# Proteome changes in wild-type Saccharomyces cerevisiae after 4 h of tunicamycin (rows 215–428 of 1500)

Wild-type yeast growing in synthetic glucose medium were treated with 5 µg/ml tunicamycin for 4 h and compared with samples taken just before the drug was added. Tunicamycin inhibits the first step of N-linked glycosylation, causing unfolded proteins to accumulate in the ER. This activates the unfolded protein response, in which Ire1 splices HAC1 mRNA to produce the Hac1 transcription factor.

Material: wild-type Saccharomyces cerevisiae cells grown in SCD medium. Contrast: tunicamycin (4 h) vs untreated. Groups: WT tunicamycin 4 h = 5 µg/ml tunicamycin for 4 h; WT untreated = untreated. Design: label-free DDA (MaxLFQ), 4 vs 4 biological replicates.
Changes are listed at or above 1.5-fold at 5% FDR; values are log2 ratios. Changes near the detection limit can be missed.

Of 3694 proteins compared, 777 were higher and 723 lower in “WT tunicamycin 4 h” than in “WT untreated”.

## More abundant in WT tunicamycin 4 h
GUT2 (Glycerol-3-phosphate dehydrogenase, mitochondrial): +3.1; PST1 (Cell wall mannoprotein PST1): +3.1; SCW10 (Probable family 17 glucosidase SCW10): +3.1; YLR345W (Putative 6-phosphofructo-2-kinase/fructose-2,6-bisphosphatase YLR345W): +3.1; TMA17 (Translation machinery-associated protein 17): +3.0; GPP2 (Glycerol-1-phosphate phosphohydrolase 2): +3.0; HXT5 (Probable glucose transporter HXT5): +3.0; ALD3 (Aldehyde dehydrogenase [NAD(P)+] 2): +3.0; YDR262W (FAS1 domain-containing protein YDR262W): +3.0; FMS1 (Polyamine oxidase FMS1): +2.9; ADH4 (Alcohol dehydrogenase 4): +2.9; PUN1 (Protein PUN1): +2.9; INP51 (Phosphatidylinositol 4,5-bisphosphate 5-phosphatase INP51): +2.9; ADD37 (Alpha1-proteinase inhibitor-degradation deficient protein 37): +2.9; HSU1 (Homocysteine/cysteine synthase): +2.9; DOG2 (2-deoxyglucose-6-phosphate phosphatase 2): +2.9; COS1/COS4/COS3/… (Protein COS1): +2.8; PBI2 (Protease B inhibitor 2): +2.8; YMR262W (Uncharacterized deoxyribonuclease YMR262W): +2.8; YJR096W (Uncharacterized oxidoreductase YJR096W): +2.8; DUF1 (DUB-associated factor 1): +2.7; UBX3 (UBX domain-containing protein 3): +2.7.
RCN1 (Calcipressin-like protein): +2.7; MPT5 (Suppressor protein MPT5): +2.7; NNR1 (NAD(P)H-hydrate epimerase): +2.7; YKL091C (CRAL-TRIO domain-containing protein YKL091C): +2.7; GCY1 (Glycerol 2-dehydrogenase (NADP(+))): +2.6; GSY2 (Glycogen [starch] synthase isoform 2): +2.6; PRX1 (Peroxiredoxin PRX1, mitochondrial): +2.6; PTP1 (Tyrosine-protein phosphatase 1): +2.6; YNR065C (Uncharacterized membrane glycoprotein YNR065C): +2.6; YBR225W (Uncharacterized protein YBR225W): +2.6; AXL2 (Axial budding pattern protein 2): +2.6; PKP1 ([Pyruvate dehydrogenase (acetyl-transferring)] kinase 1, mitochondrial): +2.6; FLC1 (Flavin carrier protein 1): +2.5; YLR001C (FAS1 domain-containing protein YLR001C): +2.5; PNC1 (Nicotinamidase): +2.5; UGA1 (4-aminobutyrate aminotransferase): +2.5; YSC84 (Protein YSC84): +2.5; OKP1 (Inner kinetochore subunit OKP1): +2.4; ODC1 (Mitochondrial 2-oxodicarboxylate carrier 1): +2.4; KAR2 (Endoplasmic reticulum chaperone BiP): +2.4; ATG19 (Autophagy-related protein 19): +2.4; TOH1 (Probable circularly permuted 1,3-beta-glucanase YJL171C): +2.4.
GPD1 (Glycerol-3-phosphate dehydrogenase [NAD(+)] 1): +2.4; YNL208W (Uncharacterized protein YNL208W): +2.3; YBL029C-A (UPF0768 protein YBL029C-A): +2.3; HSL1 (Probable serine/threonine-protein kinase HSL1): +2.3; COS8 (Protein COS8): +2.3; YML131W (Uncharacterized membrane protein YML131W): +2.3; URH1 (Uridine nucleosidase): +2.3; COQ6 (Ubiquinone biosynthesis monooxygenase COQ6, mitochondrial): +2.3; SIM1 (Probable secreted beta-glucosidase SIM1): +2.3; GRE3 (NADPH-dependent aldose reductase GRE3): +2.3; UBC5 (Ubiquitin-conjugating enzyme E2-16 kDa): +2.3; PIN3 ([PSI+] inducibility protein 3): +2.2; KSP1 (Serine/threonine-protein kinase KSP1): +2.2; HSP104 (Heat shock protein 104): +2.2; POF1 (Nicotinamide mononucleotide adenylyltransferase): +2.2; HER1 (HMG2-induced ER-remodeling protein 1): +2.2; NTH1 (Cytosolic neutral trehalase): +2.2; EUG1 (Protein disulfide-isomerase EUG1): +2.2; UIP3 (ULP1-interacting protein 3): +2.2; EMP46 (Protein EMP46): +2.2; ENO1 (Enolase 1): +2.2; ALD2 (Aldehyde dehydrogenase [NAD(P)+] 1): +2.2.
FMP46 (Putative redox protein FMP46, mitochondrial): +2.2; STE13 (Dipeptidyl aminopeptidase A): +2.1; GPH1 (Glycogen phosphorylase): +2.1; ROD1 (Protein ROD1): +2.1; MRL1 (Mannose 6-phosphate receptor-like protein 1): +2.1; RTK1 (Probable serine/threonine-protein kinase RTK1): +2.1; PDI1 (Protein disulfide-isomerase): +2.1; RCN2 (Regulator of calcineurin 2): +2.1; PRC1 (Carboxypeptidase Y): +2.1; TPS1 (Alpha,alpha-trehalose-phosphate synthase [UDP-forming] 56 kDa subunit): +2.1; EMI2 (Putative glucokinase-2): +2.1; XKS1 (Xylulose kinase): +2.1; ATG15 (Putative lipase ATG15): +2.1; OPI10 (Protein OPI10): +2.1; TRR2 (Thioredoxin reductase 2, mitochondrial): +2.1; ERV29 (ER-derived vesicles protein ERV29): +2.1; YDR415C (Probable aminopeptidase YDR415C): +2.0; USA1 (U1 SNP1-associating protein 1): +2.0; GOR1 (Glyoxylate reductase 1): +2.0; YJR015W (Uncharacterized endoplasmic reticulum membrane protein YJR015W): +2.0; CMK2 (Calcium/calmodulin-dependent protein kinase II): +2.0; LSC2 (Succinate--CoA ligase [ADP-forming] subunit beta, mitochondrial): +2.0.
DFG5 (Mannan endo-1,6-alpha-mannosidase DFG5): +2.0.

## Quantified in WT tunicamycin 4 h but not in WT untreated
TUL1 (Transmembrane E3 ubiquitin-protein ligase 1): 4/4 replicates; KCH1 (Low affinity K(+) transporter 1): 4/4 replicates; PEX29 (Peroxisomal membrane protein PEX29): 4/4 replicates; YDL057W (Putative uncharacterized protein YDL057W): 4/4 replicates; GMC1 (Putative multicopper oxidase GMC1): 4/4 replicates; YGR127W (Uncharacterized protein YGR127W): 4/4 replicates; ALG7 (UDP-N-acetylglucosamine--dolichyl-phosphate N-acetylglucosaminephosphotransferase): 4/4 replicates; SNG1 (Nitrosoguanidine resistance protein SNG1): 4/4 replicates; ATH1 (Periplasmic acid trehalase ATH1): 4/4 replicates.
YLR177W (Uncharacterized protein YLR177W): 4/4 replicates; NCW2 (Cell wall biogenesis protein NCW2): 4/4 replicates; GRS2 (Glycine--tRNA ligase 2): 4/4 replicates; SPT2 (Protein SPT2): 4/4 replicates; MET3 (Sulfate adenylyltransferase): 4/4 replicates; NGK1 (N-acetylglucosamine kinase): 4/4 replicates; CLB3 (G2/mitotic-specific cyclin-3): 4/4 replicates; FMP33 (Mitochondrial membrane protein FMP33): 4/4 replicates; GUD1 (Probable guanine deaminase): 4/4 replicates.
YOL159C-A (Uncharacterized protein YOL159C-A): 4/4 replicates; YPL277C/YOR389W (Uncharacterized protein YPL277C): 4/4 replicates; RIM21 (pH-response regulator protein palH/RIM21): 4/4 replicates; YPL229W (Uncharacterized protein YPL229W): 4/4 replicates; ATG13 (Autophagy-related protein 13): 4/4 replicates; IGD1 (Inhibitor of glycogen debranching 1): 4/4 replicates; PIR3 (Cell wall mannoprotein PIR3): 4/4 replicates; SEF1 (Putative transcription factor SEF1): 4/4 replicates; ACM1 (APC/C-CDH1 modulator 1): 4/4 replicates.
YIL055C (Uncharacterized protein YIL055C): 4/4 replicates; DBP1 (ATP-dependent RNA helicase DBP1): 4/4 replicates; LDB17 (Protein LDB17): 4/4 replicates; GLG2 (Glycogenin-2): 4/4 replicates; SYM1 (Protein SYM1): 4/4 replicates; ATG2 (Autophagy-related protein 2): 4/4 replicates; MPS3 (Spindle pole body assembly component MPS3): 4/4 replicates; PPS1 (Dual specificity protein phosphatase PPS1): 4/4 replicates; YIL001W (Ankyrin repeat-containing protein YIL001W): 4/4 replicates.

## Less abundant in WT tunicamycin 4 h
SGD1 (Suppressor of glycerol defect protein 1): -1.7; RNH201 (Ribonuclease H2 subunit A): -1.7; BUD21 (U3 small nucleolar RNA-associated protein 16): -1.7; UTP18 (U3 small nucleolar RNA-associated protein 18): -1.6; AAH1 (Adenine deaminase): -1.6; FCF2 (rRNA-processing protein FCF2): -1.6; CHS2 (Chitin synthase 2): -1.6; PPM2 (tRNA wybutosine-synthesizing protein 4): -1.6; YPK3 (Serine/threonine-protein kinase YPK3): -1.6; RNT1 (Ribonuclease 3): -1.6; NOC4 (Nucleolar complex protein 4): -1.6.
RAM1 (Protein farnesyltransferase subunit beta): -1.6; MAE1 (NAD-dependent malic enzyme, mitochondrial): -1.6; TMA46 (Translation machinery-associated protein 46): -1.6; NOG1 (Nucleolar GTP-binding protein 1): -1.6; NOB1 (20S-pre-rRNA D-site endonuclease NOB1): -1.6; HXT3 (Low-affinity glucose transporter HXT3): -1.6; HNT1 (Adenosine 5'-monophosphoramidase HNT1): -1.6; RPA14 (DNA-directed RNA polymerase I subunit RPA14): -1.6; MAK16 (Protein MAK16): -1.6; FAA3 (Long-chain-fatty-acid--CoA ligase 3): -1.6; HSP150 (Cell wall mannoprotein HSP150): -1.6.
DOT6 (Transcriptional regulatory protein DOT6): -1.6; RAS1 (Ras-like protein 1): -1.6; APT2 (Adenine phosphoribosyltransferase 2): -1.6; RPF1 (Ribosome production factor 1): -1.6; RPA43 (DNA-directed RNA polymerase I subunit RPA43): -1.5; JJJ3 (Diphthamide biosynthesis protein 4): -1.5; TY1A-PL/TY1A-LR2/TY1A-ER1/… (Transposon Ty1-PL Gag polyprotein): -1.5; ENP2 (Ribosome biogenesis protein ENP2): -1.5; BUD23 (18S rRNA (guanine(1575)-N(7))-methyltransferase): -1.5; PCT1 (Choline-phosphate cytidylyltransferase): -1.5; HCA4 (ATP-dependent RNA helicase HCA4): -1.5.
BIO2 (Biotin synthase, mitochondrial): -1.5; CIC1 (Proteasome-interacting protein CIC1): -1.5; NOP53 (Ribosome biogenesis protein NOP53): -1.5; FET3 (Iron transport multicopper oxidase FET3): -1.5; RKI1 (Ribose-5-phosphate isomerase): -1.5; YCR087C-A (UPF0743 protein YCR087C-A): -1.5; EFG1 (rRNA-processing protein EFG1): -1.5; PHO90 (Low-affinity phosphate transporter PHO90): -1.5; LTV1 (Protein LTV1): -1.5; RRP14 (Ribosomal RNA-processing protein 14): -1.4; RPA12 (DNA-directed RNA polymerase I subunit RPA12): -1.4.
RRP15 (Ribosomal RNA-processing protein 15): -1.4; PHO3 (Constitutive acid phosphatase): -1.4; ROK1 (ATP-dependent RNA helicase ROK1): -1.4; HEM1 (5-aminolevulinate synthase, mitochondrial): -1.4; CYK3 (Cytokinesis protein 3): -1.4; DBP2 (ATP-dependent RNA helicase DBP2): -1.4; YBR242W (5'-deoxynucleotidase YBR242W): -1.4; GLY1 (Low specificity L-threonine aldolase): -1.4; YGR283C (Putative methyltransferase YGR283C): -1.4; NSR1 (Nuclear localization sequence-binding protein): -1.4; NOP13 (Nucleolar protein 13): -1.4.
RBA50 (RNA polymerase II-associated protein RBA50): -1.4; RAD51 (DNA repair protein RAD51): -1.4; FAL1 (ATP-dependent RNA helicase FAL1): -1.4; ARX1 (Probable metalloprotease ARX1): -1.4; SOF1 (Protein SOF1): -1.4; NAR1 (Cytosolic Fe-S cluster assembly factor NAR1): -1.4; LYP1 (Lysine-specific permease): -1.4; MRS6 (Rab proteins geranylgeranyltransferase component A): -1.4; UTP30 (Ribosome biogenesis protein UTP30): -1.4; LYS20 (Homocitrate synthase, cytosolic isozyme): -1.3; CCW12 (Covalently-linked cell wall protein 12): -1.3.
CDC4 (Cell division control protein 4): -1.3; IMP3 (U3 small nucleolar ribonucleoprotein protein IMP3): -1.3; LCP5 (U3 small nucleolar ribonucleoprotein protein LCP5): -1.3; ATF2 (Alcohol O-acetyltransferase 2): -1.3; FYV7 (rRNA-processing protein FYV7): -1.3; RPL22B (Large ribosomal subunit protein eL22B): -1.3; ARG3 (Ornithine carbamoyltransferase): -1.3; SYO1 (Synchronized import protein 1): -1.3; UTP14 (U3 small nucleolar RNA-associated protein 14): -1.3; FCF1 (rRNA-processing protein FCF1): -1.3; BRL1 (Nucleus export protein BRL1): -1.3.
SSF1 (Ribosome biogenesis protein SSF1): -1.3; TSR2 (Pre-rRNA-processing protein TSR2): -1.3; PIR1 (Cell wall mannoprotein PIR1): -1.3; RRP8 (25S rRNA (adenine(645)-N(1))-methyltransferase): -1.3; SAS10 (Something about silencing protein 10): -1.3; VBA4 (Vacuolar basic amino acid transporter 4): -1.3; PLB2 (Lysophospholipase 2): -1.3; ATG38 (PtdIns3K complex I subunit atg38): -1.3; RRS1 (Regulator of ribosome biosynthesis): -1.3; DBP8 (ATP-dependent RNA helicase DBP8): -1.3; FAA4 (Long-chain-fatty-acid--CoA ligase 4): -1.3.
SRO9 (RNA-binding protein SRO9): -1.2.